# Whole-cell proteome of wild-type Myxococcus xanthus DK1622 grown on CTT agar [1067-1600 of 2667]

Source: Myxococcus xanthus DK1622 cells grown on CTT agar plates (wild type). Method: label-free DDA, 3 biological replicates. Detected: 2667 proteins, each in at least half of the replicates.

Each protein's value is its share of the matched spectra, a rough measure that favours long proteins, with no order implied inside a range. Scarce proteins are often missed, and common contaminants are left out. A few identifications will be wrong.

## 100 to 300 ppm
aglS (Adventurous gliding motility protein AglS); apt (Adenine phosphoribosyltransferase); argB (Acetylglutamate kinase); argF (Ornithine carbamoyltransferase); asgB (RNA polymerase sigma factor); asgD (Response regulator/sensor histidine kinase AsgD); atpE (ATP synthase F0, C subunit); bacN (Bactofilin BacN); bioB (Biotin synthase); cheW (Chemotaxis protein CheW); cheY4 (Response regulator CheY4); clpX (ATP-dependent Clp protease ATP-binding subunit ClpX); cmk (Cytidylate kinase); coaD (Phosphopantetheine adenylyltransferase); coaX (Type III pantothenate kinase); cobB (NAD-dependent protein deacylase); crtE (Geranylgeranyl diphosphate synthase); csd3 (CRISPR-associated protein, Csd3 family); cspA (Cold-shock protein CspA); cspC (Cold-shock protein CspC); ctaD (Cytochrome c oxidase, subunit I); def (Peptide deformylase).
difE (Histidine kinase); dmpA (D-aminopeptidase); dnaB (Replicative DNA helicase); dxs (1-deoxy-D-xylulose-5-phosphate synthase); engB (Probable GTP-binding protein EngB); fhs (Formate--tetrahydrofolate ligase); fmt (Methionyl-tRNA formyltransferase); fni (Isopentenyl-diphosphate delta-isomerase); frgA (FrgA protein); frgC (Sigma-54 dependent DNA-binding response regulator FrgC); fruA (FruA protein); frzA (Frizzy aggregation protein A); ftsA (Cell division protein ftsA); gatA (Glutamyl-tRNA(Gln) amidotransferase subunit A); gatB (Aspartyl/glutamyl-tRNA(Asn/Gln) amidotransferase subunit B); gcvH (Glycine cleavage system H protein); glcK (Glucokinase); glgB (1,4-alpha-glucan branching enzyme GlgB); gmk (Guanylate kinase); greA (Transcription elongation factor GreA); gspC (General secretion pathway protein C); gspE (General secretory pathway protein E).
hemG (Protoporphyrinogen oxidase); hemH (Ferrochelatase); hflC (Protein HflC); holA (DNA polymerase III, delta subunit); holB (DNA polymerase III, delta' subunit); hslV (ATP-dependent protease subunit HslV); htpX (Protease HtpX homolog); kynA (Tryptophan 2,3-dioxygenase); lepA (Elongation factor 4); lepB (Signal peptidase I); lexA (LexA repressor); lipA (Lipoyl synthase); lolA (Outer-membrane lipoprotein carrier protein); lpxA (Acyl-[acyl-carrier-protein]--UDP-N-acetylglucosamine O-acyltransferase); lpxB (Lipid-A-disaccharide synthase); lpxD (UDP-3-O-acylglucosamine N-acyltransferase); lysA (Diaminopimelate decarboxylase); menD (2-succinyl-5-enolpyruvyl-6-hydroxy-3-cyclohexene-1-carboxylate synthase); mglB (Gliding motility protein MglB); miaB (tRNA-2-methylthio-N(6)-dimethylallyladenosine synthase); moaB (Molybdenum cofactor biosynthesis protein B); moaC (Molybdenum cofactor biosynthesis protein C).
mtnA (Methylthioribose-1-phosphate isomerase); murD (UDP-N-acetylmuramoylalanine--D-glutamate ligase); murF (UDP-N-acetylmuramoyl-tripeptide--D-alanyl-D-alanine ligase); murI (Glutamate racemase); mvaD (Diphosphomevalonate decarboxylase); MXAN_0029 (PilZ domain-containing protein); MXAN_0049 (Immunity MXAN-0049 protein domain-containing protein); MXAN_0111 (Uncharacterized protein); MXAN_0117 (Serine/threonine kinase family protein); MXAN_0122 (Putative GTP cyclohydrolase II); MXAN_0193 (Uncharacterized protein); MXAN_0201 (Hydrolase, alpha/beta fold family); MXAN_0214 (Transcriptional regulator, TetR family); MXAN_0215 (Putative 3-oxoacyl-(Acyl-carrier-protein) synthase); MXAN_0228 (DNA-binding protein); MXAN_0283 (Putative lipoprotein); MXAN_0309 (ATPase, AAA family); MXAN_0315 (Suppressor of fused-like domain-containing protein); MXAN_0316 (GNAT family N-acetyltransferase); MXAN_0318 (Putative adenosylmethionine-8-amino-7-oxononanoate aminotransferase); MXAN_0391 (Oxidoreductase, aldo/keto reductase family); MXAN_0399 (Histidine kinase).
MXAN_0454 (Uncharacterized protein); MXAN_0457 (Putative sigma 54 modulation protein); MXAN_0459 (Histidine kinase); MXAN_0461 (Histidine kinase); MXAN_0462 (Response regulator); MXAN_0468 (Chaperone SurA); MXAN_0522 (Putative lipoprotein); MXAN_0530 (Putative lipoprotein); MXAN_0548 (Glutathione S-transferase domain protein); MXAN_0562 (Phosphate-selective porin O and P); MXAN_0607 (Aldehyde dehydrogenase family protein); MXAN_0612 (Histidine kinase); MXAN_0618 (Dihydroxyacetone kinase family protein); MXAN_0622 (ABC transporter, ATP-binding protein); MXAN_0626 (Aldehyde dehydrogenase); MXAN_0658 (DUF2378 family protein); MXAN_0675 (Activator of Hsp90 ATPase homologue 1/2-like C-terminal domain-containing protein); MXAN_0687 (Ferric siderophore ABC transporter, periplasmic ferric siderophore-binding protein); MXAN_0703 (DUF2914 domain-containing protein); MXAN_0709 (non-specific serine/threonine protein kinase); MXAN_0752 (WD domain G-beta repeat protein); MXAN_0765 (Tetratricopeptide repeat protein).
MXAN_0772 (Iron ABC transporter, ATP-binding protein); MXAN_0791 (Peptidase, M16 (Pitrilysin) family); MXAN_0797 (Acyl-CoA dehydrogenase family protein); MXAN_0804 (Uncharacterized protein); MXAN_0812 (Macroglobulin domain-containing protein); MXAN_0877 (HAD-superfamily hydrolase, subfamily IA, variant 3); MXAN_0885 (ATP-grasp domain-containing protein); MXAN_0920 (2-aminomuconate deaminase); MXAN_0923 (Oxidoreductase, short chain dehydrogenase/reductase family); MXAN_0931 (Sensory box histidine kinase/response regulator); MXAN_0937 (Sigma-54 dependent DNA-binding response regulator); MXAN_0946 (JmjC domain protein); MXAN_0957 (DUF3137 domain-containing protein); MXAN_0985 (Putative cobalt-zinc-cadmium resistance protein); MXAN_1062 (Acetyltransferase, GNAT family); MXAN_1063 (Putative lipoprotein); MXAN_1077 (Histidine kinase); MXAN_1081 (NADH dehydrogenase I, M subunit); MXAN_1082 (NADH dehydrogenase I, L subunit); MXAN_1090 (General secretory system II protein E, N-terminal domain protein); MXAN_1106 (PT repeat/DnaJ domain/tetratricopeptide repeat protein); MXAN_1149 (Uncharacterized protein).
MXAN_1163 (Serine/threonine protein kinase); MXAN_1284 (2-isopropylmalate synthase/homocitrate synthase family protein); MXAN_1291 (Non-ribosomal peptide synthetase); MXAN_1292 (Diiron oxygenase); MXAN_1328 (Tetratricopeptide repeat protein); MXAN_1360 (Uncharacterized protein); MXAN_1366 (Uncharacterized protein); MXAN_1367 (Prepilin-type N-terminal cleavage/methylation domain protein); MXAN_1372 (Uncharacterized protein); MXAN_1412 (Putative serine/threonine protein phosphatase); MXAN_1426 (Lipoprotein); MXAN_1438 (CinA-like protein); MXAN_1442 (Putative NADH dehydrogenase); MXAN_1446 (Biopolymer transport protein, ExbD/TolR family); MXAN_1455 (DUF4920 domain-containing protein); MXAN_1458 (THUMP domain/methyltransferase domain protein); MXAN_1461 (Transcription factor zinc-finger domain-containing protein); MXAN_1478 (Nucleotide-binding protein MXAN_1478); MXAN_1510 (RNA polymerase sigma-70 region 2 domain-containing protein); MXAN_1520 (Oxidoreductase, short-chain dehydrogenase/reductase family); MXAN_1525 (FHA domain/GGDEF domain protein); MXAN_1547 (ABC transporter, ATP-binding protein).
MXAN_1549 (Putative membrane protein); MXAN_1550 (DUF4340 domain-containing protein); MXAN_1604 (Putative permease); MXAN_1644 (Putative epoxide hydrolase); MXAN_1689 (Lipoprotein); MXAN_1894 (DNA-binding protein); MXAN_1910 (LD-carboxypeptidase family protein); MXAN_1923 (Tetratricopeptide repeat protein); MXAN_1944 (Glycosyl transferase, group 2 family protein); MXAN_1946 (Acyltransferase domain protein); MXAN_1966 (CoA binding domain protein); MXAN_1973 (Cobalamin-independent methionine synthase MetE C-terminal/archaeal domain-containing protein); MXAN_1996 (Uncharacterized protein); MXAN_2024 (Glutaredoxin); MXAN_2036 (Uncharacterized protein); MXAN_2043 (Nucleotidyltransferase family protein); MXAN_2050 (Response regulator); MXAN_2087 (Uncharacterized protein); MXAN_2154 (NADP oxidoreductase, coenzyme F420-dependent); MXAN_2164 (DUF1993 domain-containing protein); MXAN_2208 (DUF2147 domain-containing protein); MXAN_2219 (Shikimate kinase).
MXAN_2232 (Pirin family protein); MXAN_2245 (Methyltransferase type 12 domain-containing protein); MXAN_2256 (Putative thioredoxin); MXAN_2267 (Oxidoreductase, 2-nitropropane dioxygenase family); MXAN_2270 (Lipoprotein); MXAN_2274 (TRAP transporter solute receptor, TAXI family); MXAN_2282 (Oxidoreductase, zinc-binding dehydrogenase family); MXAN_2285 (Acetyl-CoA hydrolase/transferase family protein); MXAN_2289 (Peptidase, M20E (Gly-X carboxypeptidase) subfamily); MXAN_2326 (Aldehyde dehydrogenase family protein); MXAN_2344 (Uncharacterized protein); MXAN_2365 (Uncharacterized protein); MXAN_2367 (Acetyltransferase, GNAT family); MXAN_2378 (SET domain protein); MXAN_2405 (Oligopeptide transporter, OPT family); MXAN_2407 (ABC transporter, ATP-binding protein); MXAN_2428 (ABC3 transporter permease C-terminal domain-containing protein); MXAN_2435 (TPR domain protein); MXAN_2442 (ATPase, FliI/YscN family); MXAN_2445 (Type III secretion system apparatus protein YscQ/HrcQ); MXAN_2462 (Uncharacterized protein); MXAN_2463 (Type III secretion protein LcrD/AscV).
MXAN_2466 (Outer membrane protein beta-barrel domain-containing protein); MXAN_2475 (Putative transcriptional regulator); MXAN_2481 (PEGA domain-containing protein); MXAN_2483 (Type II DNA topoisomerase, B subunit); MXAN_2490 (Metallo-beta-lactamase family protein); MXAN_2532 (Oxidoreductase, zinc-binding dehydrogenase family); MXAN_2537 (von Willebrand factor type A domain protein); MXAN_2539 (Outer membrane beta-barrel domain-containing protein); MXAN_2559 (Peptidase family M22, nonpeptidase-like protein); MXAN_2562 (Outer membrane protein beta-barrel domain-containing protein); MXAN_2586 (Serine/threonine protein kinase); MXAN_2589 (HesB/YadR/YfhF family protein); MXAN_2592 (Glycerophosphoryl diester phosphodiesterase family protein); MXAN_2595 (Uncharacterized protein); MXAN_2607 (Proton/peptide symporter family protein); MXAN_2619 (Tetratricopeptide repeat protein); MXAN_2624 (Putative lipoprotein); MXAN_2627 (Transcriptional regulator, CarD family); MXAN_2642 (dTTP/UTP pyrophosphatase); MXAN_2658 (Type II/IV secretion system protein); MXAN_2660 (Putative lipoprotein); MXAN_2677 (Peptidase M10 metallopeptidase domain-containing protein).
MXAN_2693 (PatA-like N-terminal domain-containing protein); MXAN_2698 (Enoyl-CoA hydratase/isomerase family protein); MXAN_2702 (Cyclic nucleotide-binding domain protein); MXAN_2703 (Putative cAMP phosphodiesterases class-II); MXAN_2719 (Uncharacterized protein); MXAN_2722 (Putative lipoprotein); MXAN_2740 (OsmC/Ohr family protein); MXAN_2799 (Mechanosensitive ion channel/cyclic nucleotide-binding domain protein); MXAN_2831 (Putative lipoprotein); MXAN_2850 (Conserved domain protein); MXAN_2860 (DUF885 domain-containing protein); MXAN_2880 (Putative sphingosine-1-phosphate lyase); MXAN_2885 (Rossmann fold nucleotide-binding protein); MXAN_2903 (Putative lipoprotein); MXAN_2939 (Carboxylate--amine ligase); MXAN_2947 (Isochorismatase family protein); MXAN_2955 (Putative GTP cyclohydrolase I); MXAN_2986 (ATPase AAA-type core domain-containing protein); MXAN_2989 (ATPase, AAA family); MXAN_2992 (Glycosyl transferase, group 1); MXAN_2993 (Conserved domain protein); MXAN_3020 (Thioester reductase (TE) domain-containing protein).
MXAN_3045 (Putative lipoprotein); MXAN_3061 (Alpha-L-glutamate ligases, RimK family); MXAN_3083 (Social motility and stimulation tgl protein); MXAN_3095 (Sigma-54 dependent transcriptional regulator, Fis family); MXAN_3124 (Alanine racemase domain protein); MXAN_3130 (Putative D-alanyl-D-alanine carboxypeptidase/D-alanyl-D-alanine-endopeptidase); MXAN_3134 (GAF domain-containing protein); MXAN_3183 (Putative serine/threonine protein kinase); MXAN_3201 (FHA domain protein); MXAN_3208 (ABC transporter, ATP-binding protein); MXAN_3211 (PatA-like N-terminal domain-containing protein); MXAN_3215 (ActC); MXAN_3218 (Tetratricopeptide repeat protein); MXAN_3234 (Uncharacterized protein); MXAN_3278 (Hydrolase, alpha/beta fold family); MXAN_3282 (PUA domain-containing protein); MXAN_3339 (ABC transporter, ATP-binding protein); MXAN_3383 (Uncharacterized protein); MXAN_3437 (Molybdopterin-binding domain protein); MXAN_3449 (Heavy metal efflux pump, CzcA family); MXAN_3454 (2-oxo acid dehydrogenase acyltransferase catalytic domain protein); MXAN_3474 (DnaK family protein).
MXAN_3486 (Thioesterase domain protein); MXAN_3498 (tRNA nucleotidyltransferase/poly(A) polymerase family protein); MXAN_3513 (Uncharacterized protein); MXAN_3521 (3-dehydroquinate synthase); MXAN_3564 (Peptidase, M36 (Fungalysin) family); MXAN_3574 (von Willebrand factor type A domain protein); MXAN_3583 (M3 family oligoendopeptidase); MXAN_3606 (Histidine kinase); MXAN_3620 (Polyketide synthase type I); MXAN_3621 (Polyketide synthase type I); MXAN_3695 (Uncharacterized protein); MXAN_3697 (Polymerase/histidinol phosphatase N-terminal domain-containing protein); MXAN_3698 (Putative lipoprotein); MXAN_3709 (HAD superfamily (Subfamily IG) hydrolase, 5'-nucleotidase); MXAN_3745 (Organic solvent ABC transporter); MXAN_3751 (Aminotransferase, classes I and II); MXAN_3753 (Hydroxymethylglutaryl-CoA lyase); MXAN_3761 (Uncharacterized protein); MXAN_3763 (Peptidyl-prolyl cis-trans isomerase); MXAN_3768 (PQQ enzyme repeat domain protein); MXAN_3792 (WD domain G-beta repeat protein); MXAN_3825 (Class I glutamine amidotransferase family protein).
MXAN_3879 (Sensory box sensor histidine kinase/response regulator); MXAN_3905 (Efflux transporter, outer membrane efflux protein); MXAN_3934 (PfaD family protein); MXAN_3943 (Cytochrome P450 family protein); MXAN_4003 (Oxidoreductase, aldo/keto reductase family); MXAN_4035 (Glutathione S-transferase family protein); MXAN_4063 (Asparagine synthetase domain-containing protein); MXAN_4075 (Putative membrane protein); MXAN_4076 (DUF2378 family protein); MXAN_4084 (Cyclic nucleotide-binding domain protein); MXAN_4145 (Radical SAM domain protein); MXAN_4160 (DUF692 family protein); MXAN_4181 (Uncharacterized protein); MXAN_4232 (Response regulator); MXAN_4264 (Glutaconate CoA-transferase family, subunit A); MXAN_4276 (Serpin (Serine proteinase inhibitor) family protein); MXAN_4291 (Carrier domain-containing protein); MXAN_4329 (Lipoprotein); MXAN_4330 (Periplasmic serine protease, DO/DeqQ family); MXAN_4361 (TIGR04563 family protein); MXAN_4385 (Beta-alanyl-CoA:ammonia lyase); MXAN_4396 (Carboxypeptidase regulatory-like domain-containing protein).
MXAN_4400 (Lipoprotein); MXAN_4409 (JmjC domain protein); MXAN_4415 (Non-ribosomal peptide synthetase/polyketide synthase); MXAN_4416 (Cephalosporin hydroxylase family protein); MXAN_4425 (Putative lipoprotein); MXAN_4440 (Flagellar motor protein); MXAN_4462 (CheW-like domain-containing protein); MXAN_4463 (Response regulator/GGDEF domain protein); MXAN_4524 (Uncharacterized protein); MXAN_4527 (Polyketide synthase); MXAN_4532 (Non-ribosomal peptide synthase); MXAN_4562 (HAMP domain protein); MXAN_4577 (TIGR02265 family protein); MXAN_4612 (Putative dTDP-4-dehydrorhamnose reductase); MXAN_4627 (TPR domain protein); MXAN_4650 (Type II secretion system protein F domain protein); MXAN_4667 (General secretion pathway protein E, N-terminal domain protein); MXAN_4668 (DUF4292 domain-containing protein); MXAN_4673 (MaoC domain protein); MXAN_4707 (Heptosyltransferase); MXAN_4730 (Lipoprotein releasing system, transmembrane protein, LolC/E family); MXAN_4737 (HDIG domain protein).
MXAN_4738 (PhoH family protein); MXAN_4807 (Type VI secretion system-associated protein); MXAN_4811 (ImpG/VasA); MXAN_4841 (Putative serine/threonine protein kinase); MXAN_4858 (TIGR04552 family protein); MXAN_4877 (Aspartokinase); MXAN_4959 (Tetratricopeptide repeat protein); MXAN_4984 (Putative lipoprotein); MXAN_5020 (3-hydroxy-3-methylglutaryl coenzyme A reductase); MXAN_5031 (Efflux transporter, HAE1 family, MFP subunit); MXAN_5052 (Response regulator); MXAN_5057 (Ribonucleoside-diphosphate reductase); MXAN_5093 (Spermidine synthase); MXAN_5109 (DUF1611 domain-containing protein); MXAN_5112 (Na+/H+ antiporter); MXAN_5116 (Serine/threonine protein kinase); MXAN_5175 (Uncharacterized protein); MXAN_5196 (PatA-like N-terminal domain-containing protein); MXAN_5293 (Putative lipoprotein); MXAN_5325 (5`-nucleotidase family protein); MXAN_5332 (Glycosyl transferase, group 1); MXAN_5349 (Serine/threonine protein phosphatase, 2C family).
MXAN_5351 (SNF2/helicase domain protein); MXAN_5375 (Alginate export domain-containing protein); MXAN_5402 (Putative cytochrome c); MXAN_5485 (Pectinacetylesterase); MXAN_5486 (Putative hydrolase); MXAN_5487 (Tat (Twin-arginine translocation) pathway signal sequence domain protein); MXAN_5488 (Uncharacterized protein); MXAN_5522 (Lactonizing lipase); MXAN_5524 (CENP-V/GFA domain-containing protein); MXAN_5568 (RlmI-like PUA domain-containing protein); MXAN_5572 (Amidohydrolase-related domain-containing protein); MXAN_5580 (Chromosome segregation protein SMC); MXAN_5591 (FHA domain/tetratricopeptide repeat protein); MXAN_5616 (Acyl-CoA dehydrogenase); MXAN_5623 (Peptidase M54); MXAN_5665 (VWFA domain-containing protein); MXAN_5686 (Outer membrane protein beta-barrel domain-containing protein); MXAN_5716 (Outer membrane protein beta-barrel domain-containing protein); MXAN_5726 (TonB-dependent receptor); MXAN_5739 (Putative lipoprotein); MXAN_5753 (Transporter, MotA/TolQ/ExbB proton channel family); MXAN_5766 (TPR domain protein).
MXAN_5798 (Uncharacterized protein); MXAN_5814 (Putative transcriptional regulator); MXAN_5817 (Anion-transporting ATPase family protein); MXAN_5830 (TIGR02265 family protein); MXAN_5841 (Enoyl-CoA hydratase/isomerase family protein); MXAN_5849 (WGR domain protein); MXAN_5850 (NAD dependent epimerase/dehydratase family protein); MXAN_5853 (Sigma-54 dependent DNA-binding response regulator); MXAN_5863 (Putative glutamine amidotransferase domain-containing protein); MXAN_5875 (Peptidase MA-like domain-containing protein); MXAN_5881 (Uncharacterized protein); MXAN_5884 (Uncharacterized protein); MXAN_5924 (TPR domain protein); MXAN_5926 (Fumarylacetoacetate hydrolase family protein); MXAN_5941 (Putative ATP:cob(I)alamin adenosyltransferase); MXAN_5949 (Metallo-beta-lactamase family protein); MXAN_5950 (HD domain protein); MXAN_5976 (Putative serine/threonine protein kinase); MXAN_5977 (CENP-V/GFA domain-containing protein); MXAN_5981 (Putative ribonuclease D); MXAN_5983 (O-methyltransferase family protein); MXAN_6015 (Histidine kinase).
MXAN_6017 (Acyltransferase domain protein); MXAN_6021 (NifU family protein); MXAN_6023 (Uncharacterized protein); MXAN_6027 (Methyl-accepting chemotaxis protein); MXAN_6033 (Putative chemotaxis protein CheY); MXAN_6042 (Putative ABC transporter, periplasmic substrate-binding protein); MXAN_6043 (Serine/threonine protein kinase); MXAN_6044 (TonB-dependent receptor); MXAN_6083 (Putative membrane protein); MXAN_6093 (GNAT family N-acetyltransferase); MXAN_6103 (Putative transcriptional regulator); MXAN_6116 (Uncharacterized protein); MXAN_6138 (RibD domain protein); MXAN_6153 (Peptidyl-prolyl cis-trans isomerase, FKBP-type, trigger family); MXAN_6183 (Serine/threonine protein kinase); MXAN_6266 (Putative 2',3'-cyclic-nucleotide 2'-phosphodiesterase); MXAN_6276 (Activator of Hsp90 ATPase homologue 1/2-like C-terminal domain-containing protein); MXAN_6298 (GAF domain protein); MXAN_6301 (Putative fibronectin-binding protein); MXAN_6333 (Uncharacterized protein); MXAN_6351 (STAS/SEC14 domain-containing protein); MXAN_6367 (Putative lipoprotein).
MXAN_6451 (Uncharacterized protein); MXAN_6484 (Transport energizing protein, ExbD/TolR family); MXAN_6490 (DUF547 domain-containing protein); MXAN_6510 (DGPF domain protein); MXAN_6518 (Toluene tolerance protein); MXAN_6534 (PTS system, mannose/fructose/sorbose family, IIB component); MXAN_6542 (SPFH/band 7 domain protein); MXAN_6548 (Conserved domain protein); MXAN_6566 (HIT domain protein); MXAN_6602 (Thioredoxin domain protein); MXAN_6605 (DnaK family protein); MXAN_6608 (Enoyl-CoA hydratase/isomerase family protein); MXAN_6612 (Aerotolerance regulator N-terminal domain-containing protein); MXAN_6624 (AhpC/TSA family protein); MXAN_6639 (Chalcone/stilbene synthase family protein); MXAN_6660 (Lipoprotein); MXAN_6669 (Putative serine/threonine protein kinase); MXAN_6701 (NYN domain-containing protein); MXAN_6709 (Putative lipoprotein); MXAN_6731 (Dihydrodipicolinate synthase family protein); MXAN_6747 (Tetratricopeptide repeat protein); MXAN_6783 (Decarboxylase, group II).
MXAN_6785 (Putative transporter); MXAN_6798 (Type I restriction enzyme R protein N-terminal domain-containing protein); MXAN_6828 (Hydrolase, alpha/beta fold family); MXAN_6861 (Biopolymer transport protein, ExbD/TolR family); MXAN_6863 (General secretion protein E N-terminal domain protein); MXAN_6869 (Oxidoreductase, short chain dehydrogenase/reductase family); MXAN_6878 (Putative dihydroneopterin aldolase); MXAN_6884 (Lipoprotein); MXAN_6903 (Amidinotransferase family protein); MXAN_6930 (PH domain-containing protein); MXAN_6950 (Methyl-accepting chemotaxis protein); MXAN_6962 (Methyl-accepting chemotaxis protein); MXAN_6964 (Histidine kinase); MXAN_6988 (Acetyl-CoA acetyltransferase family protein); MXAN_7013 (Esterase); MXAN_7024 (Response regulator); MXAN_7038 (Uncharacterized protein); MXAN_7058 (Ornithine cyclodeaminase/mu-crystallin family protein); MXAN_7062 (Probable transcriptional regulatory protein MXAN_7062); MXAN_7089 (Putative lipoprotein); MXAN_7112 (Right handed beta helix domain-containing protein); MXAN_7145 (ABC transporter, ATP-binding protein).
MXAN_7148 (Putative long-chain fatty acid--CoA ligase); MXAN_7149 (non-specific serine/threonine protein kinase); MXAN_7164 (Universal stress family protein); MXAN_7188 (VWFA domain-containing protein); MXAN_7206 (Sensor histidine kinase/response regulator); MXAN_7208 (Serine/threonine protein kinase); MXAN_7232 (Hydrolase, alpha/beta fold family); MXAN_7332 (Putative lipoprotein); MXAN_7348 (SnoaL-like domain-containing protein); MXAN_7356 (ATPase, AAA family); MXAN_7396 (Response regulator/adenylate cyclase); MXAN_7398 (Histidine kinase); MXAN_7441 (Glycosyl transferase, group 1); MXAN_7445 (Glycosyl transferase, group 1 family protein); MXAN_7451 (Glycosyl transferase, WecB/TagA/CpsF family); MXAN_7516 (Uncharacterized protein); nadC (Nicotinate-nucleotide pyrophosphorylase); nadK (NAD kinase); nla19 (Sigma-54 dependent DNA-binding response regulator Nla19); nla6 (Sigma-54 dependent DNA-binding reponse regulator Nla6); ohr (Organic hydroperoxide resistance protein); otsAB (Alpha,alpha-trehalose-phosphate synthase/trehalose-phosphatase).
pdxH (Pyridoxine/pyridoxamine 5'-phosphate oxidase); pfkA (6-phosphofructokinase I); pgl (6-phosphogluconolactonase); pilC (Type IV pilus assembly protein PilC); pilG (PilG); pkn2 (Serine/threonine protein kinase Pkn2); popC (Subtilisin-like protease PopC); ppa (Inorganic pyrophosphatase); pph1 (Protein phosphatase 1); prfB (Peptide chain release factor 2); prmA (Ribosomal protein L11 methyltransferase); psuG (Pseudouridine-5'-phosphate glycosidase); ptsI (Phosphoenolpyruvate-protein phosphotransferase); purD (Phosphoribosylamine--glycine ligase); purE (N5-carboxyaminoimidazole ribonucleotide mutase); pyrF (Orotidine 5'-phosphate decarboxylase); queA (S-adenosylmethionine:tRNA ribosyltransferase-isomerase); resA (Thiol-disulfide oxidoreductase resA); rfbC (dTDP-4-dehydrorhamnose 3,5-epimerase); ribD (Riboflavin biosynthesis protein RibD); ribF (Riboflavin biosynthesis protein); ribH (6,7-dimethyl-8-ribityllumazine synthase).
rnz (Ribonuclease Z); rpmD (Large ribosomal subunit protein uL30); rpmE (Large ribosomal subunit protein bL31); rppA (Methyl-accepting protein RppA); rpsJ (Small ribosomal subunit protein uS10); rpsL (Small ribosomal subunit protein uS12); rpsS (Small ribosomal subunit protein uS19); rsmB (Ribosomal RNA small subunit methyltransferase B); ruvA (Holliday junction branch migration complex subunit RuvA); sasR (Sigma-54 dependent DNA-binding response regulator SasR); sdaA (L-serine ammonia-lyase); serA (D-3-phosphoglycerate dehydrogenase); serB (ACT domain protein/phosphoserine phosphatase SerB); spoVG (Putative septation protein SpoVG); ssb (Single-stranded DNA-binding protein); tesB (Acyl-CoA thioesterase II); thiL (Thiamine-monophosphate kinase); thyA (Thymidylate synthase); tmk (Thymidylate kinase); todK (Histidine kinase); tonB (Ferric siderophore transporter, periplasmic energy transduction protein TonB); tpx (Thiol peroxidase).
treS (Trehalose synthase); trpA (Tryptophan synthase alpha chain); trpC (Indole-3-glycerol phosphate synthase); tsaD (tRNA N6-adenosine threonylcarbamoyltransferase); udk (Uridine kinase); yajC (Preprotein translocase, YajC subunit).